FBXO2 – F-box protein 2 in Macaca fascicularis

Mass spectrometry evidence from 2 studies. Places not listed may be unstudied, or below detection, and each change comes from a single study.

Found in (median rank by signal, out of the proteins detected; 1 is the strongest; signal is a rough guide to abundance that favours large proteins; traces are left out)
- spinal cord — no. 320 of 5200 (1 study)
- cerebral cortex — no. 800 of 5300 (1 study)

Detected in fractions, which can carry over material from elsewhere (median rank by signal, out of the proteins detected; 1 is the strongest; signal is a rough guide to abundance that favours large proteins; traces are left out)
- cerebral cortex, synaptosomes — no. 1500 of 7900 (1 study)